== Protein composition of human normal palmar fascia explant tissue ==

Normal palmar fascia was obtained from patients undergoing carpal tunnel surgery. It was cultured briefly as explants, then extracted with guanidine hydrochloride and analysed by label-free mass spectrometry. Palmar fascia is a dense connective tissue, and Dupuytren's disease develops in it.

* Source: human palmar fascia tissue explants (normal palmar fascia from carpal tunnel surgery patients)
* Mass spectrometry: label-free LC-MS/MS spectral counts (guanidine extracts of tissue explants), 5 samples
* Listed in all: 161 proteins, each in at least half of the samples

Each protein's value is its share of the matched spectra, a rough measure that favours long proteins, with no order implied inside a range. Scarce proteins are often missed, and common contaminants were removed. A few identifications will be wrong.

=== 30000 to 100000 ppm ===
gene name	protein
COL12A1	Collagen alpha-1(XII) chain
COL1A1	Collagen alpha-1(I) chain
COL6A1	Collagen alpha-1(VI) chain
COL6A3	Collagen alpha-3(VI) chain
FBN1	Fibrillin-1
FN1	Fibronectin
PRELP	Prolargin
TNXB	Tenascin-X

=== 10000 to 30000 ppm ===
gene	protein
ALB	Albumin
ANXA2	Annexin A2
BGN	Biglycan
CILP	Cartilage intermediate layer protein 1
CILP2	Cartilage intermediate layer protein 2
COL1A2	Collagen alpha-2(I) chain
COL6A2	Collagen alpha-2(VI) chain
COMP	Cartilage oligomeric matrix protein
DCN	Decorin
FMOD	Fibromodulin
LMNA	Prelamin-A/C
LUM	Lumican
MYOC	Myocilin
TGFBI	Transforming growth factor-beta-induced protein ig-h3
THBS4	Thrombospondin-4
TNC	Tenascin
VIM	Vimentin

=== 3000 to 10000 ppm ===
gene	protein name
ACTB	Actin, cytoplasmic 1
AMBP	Protein AMBP
ANXA1	Annexin A1
ANXA5	Annexin A5
APCS	Serum amyloid P-component
ASPN	Asporin
ATP5F1A	ATP synthase F(1) complex subunit alpha, mitochondrial
CLU	Clusterin
COL3A1	Collagen alpha-1(III) chain
GAPDH	Glyceraldehyde-3-phosphate dehydrogenase
GSN	Gelsolin
H2BC12	Histone H2B type 1-K
H4C1	Histone H4
HBB	Hemoglobin subunit beta
HSPG2	Basement membrane-specific heparan sulfate proteoglycan core protein
OGN	Mimecan
TPM2	Tropomyosin beta chain
VCAN	Versican core protein
VTN	Vitronectin

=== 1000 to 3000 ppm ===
symbol	protein name
ABI3BP	Target of Nesh-SH3
ACTA1	Actin, alpha skeletal muscle
ACTN1	Alpha-actinin-1
AHNAK	Neuroblast differentiation-associated protein AHNAK
ANXA4	Annexin A4
ANXA6	Annexin A6
APOA1	Apolipoprotein A-I
ATP5F1B	ATP synthase F(1) complex subunit beta, mitochondrial
CALM1	Calmodulin-1
CAVIN1	Caveolae-associated protein 1
CD44	CD44 antigen
CMA1	Chymase
COL15A1	Collagen alpha-1(XV) chain
COL4A1	Collagen alpha-1(IV) chain
COL4A2	Collagen alpha-2(IV) chain
COL8A1	Collagen alpha-1(VIII) chain
CRYAB	Alpha-crystallin B chain
CYB5R3	NADH-cytochrome b5 reductase 3
DPT	Dermatopontin
EEF1A1P5	Putative elongation factor 1-alpha-like 3
EHD2	EH domain-containing protein 2
EMILIN1	EMILIN-1
ENO1	Alpha-enolase
FBLN1	Fibulin-1
FHL1	Four and a half LIM domains protein 1
GPX3	Glutathione peroxidase 3
H1-0	Histone H1.0
H2AC11	Histone H2A type 1
H2AZ1	Histone H2A.Z
H2BC11	Histone H2B type 1-J
H3-7	Histone H3-7
H3C15	Histone H3.2
HBA1	Hemoglobin subunit alpha
HSPA1A	Heat shock 70 kDa protein 1A
HSPB1	Heat shock protein beta-1
HTRA1	Serine protease HTRA1
IGHA1	Immunoglobulin heavy constant alpha 1
IGHG1	Immunoglobulin heavy constant gamma 1
IGKC	Immunoglobulin kappa constant
LGALS1	Galectin-1
MAMDC2	MAM domain-containing protein 2
MDH2	Malate dehydrogenase, mitochondrial
MFAP2	Microfibrillar-associated protein 2
MFAP5	Microfibrillar-associated protein 5
MFGE8	Lactadherin
MMP3	Stromelysin-1
MYH9	Myosin-9
MYL1	Myosin light chain 1/3, skeletal muscle isoform
MYL2	Myosin regulatory light chain 2, ventricular/cardiac muscle isoform
NID1	Nidogen-1
OLFML1	Olfactomedin-like protein 1
P4HB	Protein disulfide-isomerase
PKM	Pyruvate kinase PKM
PLA2G2A	Phospholipase A2, membrane associated
PPIA	Peptidyl-prolyl cis-trans isomerase A
PRDX1	Peroxiredoxin-1
PRG4	Proteoglycan 4
RPS27A	Ubiquitin-ribosomal protein eS31 fusion protein
S100A6	Protein S100-A6
SOD2	Superoxide dismutase [Mn], mitochondrial
SOD3	Extracellular superoxide dismutase [Cu-Zn]
SRPX2	Sushi repeat-containing protein SRPX2
TAGLN	Transgelin
THBS1	Thrombospondin-1
TNMD	Tenomodulin
TPI1	Triosephosphate isomerase
TUBA1C	Tubulin alpha-1C chain
TUBB2B	Tubulin beta-2B chain

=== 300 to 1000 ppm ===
gene	name
ACAN	Aggrecan core protein
AKR1C1	Aldo-keto reductase family 1 member C1
APOA4	Apolipoprotein A-IV
C9	Complement component C9
CAV1	Caveolin-1
CDH13	Cadherin-13
COL14A1	Collagen alpha-1(XIV) chain
COL2A1	Collagen alpha-1(II) chain
COL5A2	Collagen alpha-2(V) chain
CYCS	Cytochrome c
DLST	Dihydrolipoyllysine-residue succinyltransferase component of 2-oxoglutarate dehydrogenase complex, mitochondrial
FABP4	Fatty acid-binding protein, adipocyte
FBLN2	Fibulin-2
FLNA	Filamin-A
GLUD1	Glutamate dehydrogenase 1, mitochondrial
H1-4	Histone H1.4
HADHB	Trifunctional enzyme subunit beta, mitochondrial
HNRNPK	Heterogeneous nuclear ribonucleoprotein K
HRG	Histidine-rich glycoprotein
HSPA8	Heat shock cognate 71 kDa protein
HSPA9	Stress-70 protein, mitochondrial
IGHG3	Immunoglobulin heavy constant gamma 3
ITIH1	Inter-alpha-trypsin inhibitor heavy chain H1
KERA	Keratocan
LAMB2	Laminin subunit beta-2
LDHA	L-lactate dehydrogenase A chain
LGALS3	Galectin-3
LTBP2	Latent-transforming growth factor beta-binding protein 2
LYZ	Lysozyme C
MATN2	Matrilin-2
MFAP4	Microfibril-associated glycoprotein 4
MYL12B	Myosin regulatory light chain 12B
MYL3	Myosin light chain 3
MYO1C	Unconventional myosin-Ic
OBSCN	Obscurin
OLFML3	Olfactomedin-like protein 3
PFN1	Profilin-1
PPIB	Peptidyl-prolyl cis-trans isomerase B
PRDX2	Peroxiredoxin-2
PSAP	Prosaposin
RPS16	Small ribosomal subunit protein uS9
S100A11	Protein S100-A11
S100A4	Protein S100-A4
SERPINH1	Serpin H1
SOD1	Superoxide dismutase [Cu-Zn]
TAGLN2	Transgelin-2
TINAGL1	Tubulointerstitial nephritis antigen-like
VDAC1	Non-selective voltage-gated ion channel VDAC1
YWHAH	14-3-3 protein eta

The extract is dominated by extracellular matrix. Collagens VI, XII and I, tenascin-X, fibrillin-1 and the small leucine-rich proteoglycans prolargin, biglycan and decorin rank highest. Some intracellular proteins are also prominent, such as myosin-7, vimentin, lamin A/C and histones, which fits a sparsely cellular tissue.